LOC101252237 (Enoyl-[acyl-carrier-protein] reductase), Solanum lycopersicum [A0A3Q7IJL4]

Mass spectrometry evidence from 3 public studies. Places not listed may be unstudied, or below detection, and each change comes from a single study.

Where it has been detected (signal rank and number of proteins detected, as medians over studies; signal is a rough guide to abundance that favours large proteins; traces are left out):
- leaf | rank 230 of 2100 (1 study)
- stamen | rank 270 of 2100 (1 study)

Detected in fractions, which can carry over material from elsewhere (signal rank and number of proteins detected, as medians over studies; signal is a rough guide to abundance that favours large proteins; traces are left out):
- phloem exudate | rank 380 of 1900 (1 study)